== Triton X-100-soluble proteome of primary human aortic endothelial cells given control siRNA (1 to 263 of 526) ==

Primary human aortic endothelial cells were transfected with a non-targeting control siRNA. They were then lysed in a buffer containing 0.5% Triton X-100, and the proteins that stayed in the supernatant after high-speed centrifugation were analysed. This detergent-soluble fraction holds mainly cytosolic proteins and those of easily solubilised membranes.

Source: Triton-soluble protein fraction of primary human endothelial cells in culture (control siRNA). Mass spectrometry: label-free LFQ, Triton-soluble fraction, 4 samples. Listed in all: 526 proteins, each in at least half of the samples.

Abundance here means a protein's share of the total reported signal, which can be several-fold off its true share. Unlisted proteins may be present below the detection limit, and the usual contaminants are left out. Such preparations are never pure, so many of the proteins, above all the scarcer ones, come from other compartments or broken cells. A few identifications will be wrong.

1. ACTG1, Actin, cytoplasmic 2; 11%
2. VIM, Vimentin; 5.5%
3. ANXA2/ANXA2P2, Annexin A2; 3%
4. EEF2, Elongation factor 2; 2.2%
5. ACTN1, Alpha-actinin-1; 2%
6. MYH9, Myosin-9; 1.9%
7. HSP90AB1, Heat shock protein HSP 90-beta; 1.8%
8. ANXA5, Annexin A5; 1.7%
9. TUBA1B, Tubulin alpha-1B chain; 1.5%
10. EEF1A1P5/EEF1A1, Putative elongation factor 1-alpha-like 3; 1.4%
11. MSN, Moesin; 1.3%
12. HSP90B1, Endoplasmin; 1.2%
13. GAPDH, Glyceraldehyde-3-phosphate dehydrogenase; 1.1%
14. PLEC, Plectin; 1.1%
15. TAGLN2, Transgelin-2; 1%
16. S100A6, Protein S100-A6; 1%, detected in 3 of 4
17. YWHAB, 14-3-3 protein beta/alpha; 1%
18. FLNA, Filamin-A; 0.99%
19. HSPA8, Heat shock cognate 71 kDa protein; 0.93%
20. FLNB, Filamin-B; 0.92%
21. HSP90AA1, Heat shock protein HSP 90-alpha; 0.88%
22. PKM, Pyruvate kinase PKM; 0.84%
23. LMNA, Prelamin-A/C; 0.8%
24. CLTC, Clathrin heavy chain 1; 0.78%
25. VCP, Transitional endoplasmic reticulum ATPase; 0.74%
26. TUBB4B/TUBB8, Tubulin beta-4B chain; 0.73%
27. TLN1, Talin-1; 0.72%
28. HSPA5, Endoplasmic reticulum chaperone BiP; 0.63%
29. ALDOA, Fructose-bisphosphate aldolase A; 0.62%
30. GANAB, Neutral alpha-glucosidase AB; 0.56%
31. YWHAG/SFN, 14-3-3 protein gamma; 0.53%
32. ANXA1, Annexin A1; 0.51%
33. ACTN4, Alpha-actinin-4; 0.51%
34. PRDX6, Peroxiredoxin-6; 0.49%
35. TGM2, Protein-glutamine gamma-glutamyltransferase 2; 0.47%
36. CALM3/CALM2/CALM1, Calmodulin-3; 0.47%
37. MYL12A/MYL12B, Myosin regulatory light chain 12A; 0.47%
38. PPIB, Peptidyl-prolyl cis-trans isomerase B; 0.46%
39. EIF4A1, Eukaryotic initiation factor 4A-I; 0.46%
40. FLNC, Filamin-C; 0.45%
41. ACLY, ATP-citrate synthase; 0.43%
42. RPS9, Small ribosomal subunit protein uS4; 0.43%
43. ANXA6, Annexin A6; 0.43%
44. FSCN1, Fascin; 0.42%
45. LDHA, L-lactate dehydrogenase A chain; 0.42%
46. RPSA, Small ribosomal subunit protein uS2; 0.4%
47. HSPA6/HSPA7, Heat shock 70 kDa protein 6; 0.4%
48. CAP1, Adenylyl cyclase-associated protein 1; 0.39%
49. DYNC1H1, Cytoplasmic dynein 1 heavy chain 1; 0.39%
50. NES, Nestin; 0.39%
51. HNRNPA2B1, Heterogeneous nuclear ribonucleoproteins A2/B1; 0.39%
52. DHX9, ATP-dependent RNA helicase A; 0.38%
53. TPM3, Tropomyosin 3; 0.37%
54. RPL13, Large ribosomal subunit protein eL13; 0.36%
55. PDIA6, Protein disulfide-isomerase A6; 0.35%
56. HNRNPH1, Heterogeneous nuclear ribonucleoprotein H; 0.34%
57. HSPB1, Heat shock protein beta-1; 0.34%
58. PDIA3, Protein disulfide-isomerase A3; 0.34%
59. TXNDC5, Thioredoxin domain-containing protein 5; 0.34%
60. H2BC14/H2BC15/H2BC9/…, Histone H2B type 1-M; 0.33%
61. HNRNPL, Heterogeneous nuclear ribonucleoprotein L; 0.32%
62. VCL, Vinculin; 0.31%
63. HSPA9, Stress-70 protein, mitochondrial; 0.31%
64. SPTAN1, Spectrin alpha chain, non-erythrocytic 1; 0.29%
65. TXNRD1; 0.29%
66. PLS3, Plastin-3; 0.29%
67. SPTBN1, Spectrin beta chain, non-erythrocytic 1; 0.28%
68. NPM1, Nucleophosmin; 0.28%
69. EEF1D, Elongation factor 1-delta; 0.28%
70. HNRNPK, Heterogeneous nuclear ribonucleoprotein K; 0.27%
71. TPM4, Tropomyosin alpha-4 chain; 0.27%
72. RPS18, Small ribosomal subunit protein uS13; 0.26%
73. NCL, Nucleolin; 0.26%
74. WDR1, WD repeat-containing protein 1; 0.25%
75. RPS2, Small ribosomal subunit protein uS5; 0.25%
76. PGK1, Phosphoglycerate kinase 1; 0.25%, detected in 3 of 4
77. S100A11, Protein S100-A11; 0.25%, detected in 3 of 4
78. CDC37, Hsp90 co-chaperone Cdc37; 0.25%
79. RPL8, Large ribosomal subunit protein uL2; 0.24%
80. GSTP1, Glutathione S-transferase P; 0.24%
81. ENG, Endoglin; 0.24%
82. RACK1, Small ribosomal subunit protein RACK1; 0.24%
83. PFKP, ATP-dependent 6-phosphofructokinase, platelet type; 0.23%
84. AP2A1, AP-2 complex subunit alpha-1; 0.23%, detected in 3 of 4
85. RPS16, Small ribosomal subunit protein uS9; 0.23%, detected in 3 of 4
86. AHNAK, Neuroblast differentiation-associated protein AHNAK; 0.23%
87. KPNB1, Importin subunit beta-1; 0.23%
88. YWHAE, 14-3-3 protein epsilon; 0.22%
89. RPL7, Large ribosomal subunit protein uL30; 0.22%
90. IQGAP1, Ras GTPase-activating-like protein IQGAP1; 0.21%
91. ITGA5, Integrin alpha-5; 0.21%
92. TKT, Transketolase; 0.21%
93. PSMB1, Proteasome subunit beta type-1; 0.21%
94. KRT7, Keratin, type II cytoskeletal 7; 0.21%, detected in 3 of 4
95. YBX1, Y-box-binding protein 1; 0.21%
96. MVP, Major vault protein; 0.21%
97. PPP2R1A, Serine/threonine-protein phosphatase 2A 65 kDa regulatory subunit A alpha isoform; 0.2%
98. RPS3, Small ribosomal subunit protein uS3; 0.2%
99. LGALS1, Galectin-1; 0.2%
100. PPIA, Peptidyl-prolyl cis-trans isomerase A; 0.2%
101. UBA1, Ubiquitin-like modifier-activating enzyme 1; 0.2%
102. RTN4, Reticulon-4; 0.2%, detected in 3 of 4
103. PNP, Purine nucleoside phosphorylase; 0.2%
104. PRDX2, Peroxiredoxin-2; 0.2%
105. EEF1G, Elongation factor 1-gamma; 0.19%
106. ATP5F1B, ATP synthase F(1) complex subunit beta, mitochondrial; 0.19%
107. SLC25A6/SLC25A4/SLC25A5, ADP/ATP translocase 3; 0.19%
108. COPG1, Coatomer subunit gamma-1; 0.19%
109. CALR, Calreticulin; 0.19%
110. CALD1, Caldesmon; 0.19%, detected in 3 of 4
111. RPL18, Large ribosomal subunit protein eL18; 0.18%
112. H4C1, Histone H4; 0.18%
113. ATP5F1A, ATP synthase F(1) complex subunit alpha, mitochondrial; 0.18%
114. SERPINH1, Serpin H1; 0.18%
115. GPI, Glucose-6-phosphate isomerase; 0.18%
116. FASN, Fatty acid synthase; 0.18%
117. CYB5R3, NADH-cytochrome b5 reductase 3; 0.18%
118. CCT2, T-complex protein 1 subunit beta; 0.17%
119. H3-7/H3-5/H3C15/…, Histone H3-7; 0.17%
120. RPL35A, Large ribosomal subunit protein eL33; 0.17%
121. COPB1, Coatomer subunit beta; 0.17%
122. CLIC1, Chloride intracellular channel protein 1; 0.17%
123. SH3BGRL3, SH3 domain-binding glutamic acid-rich-like protein 3; 0.17%
124. SEC23A, Protein transport protein Sec23A; 0.17%
125. FDPS, Farnesyl pyrophosphate synthase; 0.16%, detected in 3 of 4
126. RPS4X/RPS4Y2/RPS4Y1, Small ribosomal subunit protein eS4, X isoform; 0.16%
127. CCT4, T-complex protein 1 subunit delta; 0.16%
128. CKAP4, Cytoskeleton-associated protein 4; 0.16%
129. ACTR3, Actin-related protein 3; 0.16%
130. MYL6, Myosin light polypeptide 6; 0.16%
131. ATL3, Atlastin-3; 0.15%
132. ANXA3, Annexin A3; 0.15%
133. YWHAH, 14-3-3 protein eta; 0.15%
134. RPS14, Small ribosomal subunit protein uS11; 0.15%, detected in 3 of 4
135. KRT18, Keratin, type I cytoskeletal 18; 0.15%, detected in 3 of 4
136. IDH1, Isocitrate dehydrogenase [NADP] cytoplasmic; 0.15%
137. CLIC4, Chloride intracellular channel protein 4; 0.15%
138. FABP5, Fatty acid-binding protein 5; 0.15%
139. ILF3, Interleukin enhancer-binding factor 3; 0.15%
140. SND1, Staphylococcal nuclease domain-containing protein 1; 0.14%
141. ZYX, Zyxin; 0.14%, detected in 3 of 4
142. SYNCRIP, Heterogeneous nuclear ribonucleoprotein Q; 0.14%
143. TCP1, T-complex protein 1 subunit alpha; 0.14%
144. GSTO1, Glutathione S-transferase omega-1; 0.14%
145. PRKCSH, Glucosidase 2 subunit beta; 0.14%
146. GARS1, Glycine--tRNA ligase; 0.13%
147. SHMT2, Serine hydroxymethyltransferase, mitochondrial; 0.13%, detected in 2 of 4
148. GOT2, Aspartate aminotransferase, mitochondrial; 0.13%
149. PSMA1, Proteasome subunit alpha type-1; 0.13%
150. PCBP1, Poly(rC)-binding protein 1; 0.13%
151. CCT8, T-complex protein 1 subunit theta; 0.13%
152. RNH1, Ribonuclease inhibitor; 0.13%
153. LMNB1, Lamin-B1; 0.13%
154. PGAM1, Phosphoglycerate mutase 1; 0.13%
155. EHD2, EH domain-containing protein 2; 0.13%
156. FKBP1A, Peptidyl-prolyl cis-trans isomerase FKBP1A; 0.13%, detected in 2 of 4
157. RPS28, Small ribosomal subunit protein eS28; 0.13%
158. KCTD12, BTB/POZ domain-containing protein KCTD12; 0.13%
159. HNRNPU, Heterogeneous nuclear ribonucleoprotein U; 0.12%, detected in 3 of 4
160. ANPEP, Aminopeptidase N; 0.12%
161. RPL15, Large ribosomal subunit protein eL15; 0.12%, detected in 3 of 4
162. SFPQ, Splicing factor, proline- and glutamine-rich; 0.12%
163. PAICS, Bifunctional phosphoribosylaminoimidazole carboxylase/phosphoribosylaminoimidazole succinocarboxamide synthetase; 0.12%
164. CCT3, T-complex protein 1 subunit gamma; 0.12%
165. RPL5, Large ribosomal subunit protein uL18; 0.12%
166. CAPN2, Calpain-2 catalytic subunit; 0.12%
167. RPL32, Large ribosomal subunit protein eL32; 0.12%, detected in 3 of 4
168. MCAM, Cell surface glycoprotein MUC18; 0.12%
169. TPM1, Tropomyosin 1; 0.12%, detected in 2 of 4
170. RPL27, Large ribosomal subunit protein eL27; 0.12%, detected in 3 of 4
171. RAB11B/RAB11A, Ras-related protein Rab-11B; 0.12%
172. PLOD2, Procollagen-lysine,2-oxoglutarate 5-dioxygenase 2; 0.12%
173. CANX, Calnexin; 0.12%
174. RPS27A, Ubiquitin-ribosomal protein eS31 fusion protein; 0.11%
175. CTSB, Cathepsin B; 0.11%
176. RPN2, Dolichyl-diphosphooligosaccharide--protein glycosyltransferase subunit 2; 0.11%
177. RPL6, Large ribosomal subunit protein eL6; 0.11%, detected in 3 of 4
178. HNRNPA3, Heterogeneous nuclear ribonucleoprotein A3; 0.11%
179. DDX39B, Spliceosome RNA helicase DDX39B; 0.11%
180. STIP1, Stress-induced-phosphoprotein 1; 0.11%
181. THBS1, Thrombospondin-1; 0.11%
182. RPS10, Small ribosomal subunit protein eS10; 0.11%
183. RPS15A, Small ribosomal subunit protein uS8; 0.11%
184. LAMP1, Lysosome-associated membrane glycoprotein 1; 0.11%
185. PSMB6, Proteasome subunit beta type-6; 0.11%
186. S100A16, Protein S100-A16; 0.11%, detected in 3 of 4
187. PTBP1, Polypyrimidine tract-binding protein 1; 0.11%
188. RPL26, Large ribosomal subunit protein uL24; 0.11%, detected in 2 of 4
189. NAP1L1, Nucleosome assembly protein 1-like 1; 0.1%
190. GLUD1/GLUD2, Glutamate dehydrogenase 1, mitochondrial; 0.1%
191. EIF6, Eukaryotic translation initiation factor 6; 0.1%
192. DBN1, Drebrin; 0.1%
193. RPN1, Dolichyl-diphosphooligosaccharide--protein glycosyltransferase subunit 1; 0.1%
194. UBE2V1/UBE2V2, Ubiquitin-conjugating enzyme E2 variant 1; 0.1%
195. TPI1, Triosephosphate isomerase; 0.1%, detected in 3 of 4
196. DPYSL3, Dihydropyrimidinase-related protein 3; 0.1%, detected in 3 of 4
197. CSE1L, Exportin-2; 0.1%
198. SEPTIN2, Septin-2; 0.1%
199. CLIP1, CAP-Gly domain-containing linker protein 1; 0.1%, detected in 2 of 4
200. PABPC1/PABPC3, Polyadenylate-binding protein 1; 0.099%
201. DPYSL2, Dihydropyrimidinase-related protein 2; 0.099%, detected in 3 of 4
202. PARK7, Parkinson disease protein 7; 0.099%
203. DDX5, Probable ATP-dependent RNA helicase DDX5; 0.099%
204. EIF3B, Eukaryotic translation initiation factor 3 subunit B; 0.096%
205. LRPPRC, Leucine-rich PPR motif-containing protein, mitochondrial; 0.096%
206. CS, Citrate synthase, mitochondrial; 0.095%
207. RPS3A, Small ribosomal subunit protein eS1; 0.094%, detected in 3 of 4
208. ENO1, Alpha-enolase; 0.094%, detected in 3 of 4
209. EIF4G1, Eukaryotic translation initiation factor 4 gamma 1; 0.094%
210. AHSA1, Activator of 90 kDa heat shock protein ATPase homolog 1; 0.094%, detected in 3 of 4
211. AKAP12, A-kinase anchor protein 12; 0.093%, detected in 3 of 4
212. MAT2A, S-adenosylmethionine synthase isoform type-2; 0.093%
213. SRSF2/SRSF8, Serine/arginine-rich splicing factor 2; 0.093%
214. RRBP1, Ribosome-binding protein 1; 0.093%, detected in 3 of 4
215. PECAM1, Platelet endothelial cell adhesion molecule; 0.092%
216. PSMA6, Proteasome subunit alpha type-6; 0.092%
217. TUBB/TUBB8B, Tubulin beta chain; 0.091%, detected in 2 of 4
218. TBCB, Tubulin-folding cofactor B; 0.091%
219. FH, Fumarate hydratase, mitochondrial; 0.091%, detected in 3 of 4
220. RPS5, Small ribosomal subunit protein uS7; 0.091%, detected in 3 of 4
221. ALDH1A1, Aldehyde dehydrogenase 1A1; 0.091%
222. PDIA4, Protein disulfide-isomerase A4; 0.089%
223. RDX, Radixin; 0.089%
224. CCT7, T-complex protein 1 subunit eta; 0.088%
225. TNPO1, Transportin-1; 0.088%
226. NNMT, Nicotinamide N-methyltransferase; 0.087%
227. DLST, Dihydrolipoyllysine-residue succinyltransferase component of 2-oxoglutarate dehydrogenase complex, mitochondrial; 0.087%
228. ACTR2, Actin-related protein 2; 0.086%
229. PCBP2, Poly(rC)-binding protein 2; 0.086%
230. VARS1, Valine--tRNA ligase; 0.085%, detected in 3 of 4
231. P4HB, Protein disulfide-isomerase; 0.084%
232. RCN3, Reticulocalbin-3; 0.084%
233. GNAI2, Guanine nucleotide-binding protein G(i) subunit alpha-2; 0.083%
234. CTNNB1, Catenin beta-1; 0.083%
235. PSMB4, Proteasome subunit beta type-4; 0.082%
236. ESYT1, Extended synaptotagmin-1; 0.081%
237. TUBB6, Tubulin beta-6 chain; 0.079%, detected in 3 of 4
238. NONO, Non-POU domain-containing octamer-binding protein; 0.079%, detected in 3 of 4
239. RHOA/RHOC, Transforming protein RhoA; 0.078%, detected in 3 of 4
240. UAP1, UDP-N-acetylhexosamine pyrophosphorylase; 0.078%
241. RAB5C, Ras-related protein Rab-5C; 0.077%
242. HSPD1, 60 kDa heat shock protein, mitochondrial; 0.077%, detected in 3 of 4
243. MYOF, Myoferlin; 0.076%
244. HYOU1, Hypoxia up-regulated protein 1; 0.076%
245. PDLIM5, PDZ and LIM domain protein 5; 0.076%, detected in 3 of 4
246. PRKDC, DNA-dependent protein kinase catalytic subunit; 0.076%
247. RPS6, Small ribosomal subunit protein eS6; 0.075%, detected in 2 of 4
248. SEC13, Protein SEC13 homolog; 0.075%
249. MDH2, Malate dehydrogenase, mitochondrial; 0.075%, detected in 3 of 4
250. G6PD, Glucose-6-phosphate 1-dehydrogenase; 0.075%
251. EIF4H, Eukaryotic translation initiation factor 4H; 0.074%
252. ACO2, Aconitate hydratase, mitochondrial; 0.073%
253. HSPH1, Heat shock protein 105 kDa; 0.073%
254. PRDX3, Thioredoxin-dependent peroxide reductase, mitochondrial; 0.073%
255. GDI2, Rab GDP dissociation inhibitor beta; 0.073%
256. XRCC6, X-ray repair cross-complementing protein 6; 0.072%
257. SWAP70, Switch-associated protein 70; 0.071%, detected in 3 of 4
258. EIF2S1, Eukaryotic translation initiation factor 2 subunit 1; 0.071%, detected in 3 of 4
259. FN1, Fibronectin; 0.071%
260. RAB1B/RAB1A/RAB1C, Ras-related protein Rab-1B; 0.069%
261. ARPC1B, Actin-related protein 2/3 complex subunit 1B; 0.069%, detected in 3 of 4
262. FERMT3, Fermitin family homolog 3; 0.069%
263. PGD, 6-phosphogluconate dehydrogenase, decarboxylating; 0.069%

Cytoplasmic actin and vimentin lead the list, and annexin A2 ranks third. Elongation factor 2, alpha-actinin-1, non-muscle myosin-9, the HSP90 chaperones, annexin A5 and moesin follow, with the filamins further down. Glycolytic enzymes such as GAPDH, pyruvate kinase and aldolase A are also prominent, as expected for cultured endothelial cells.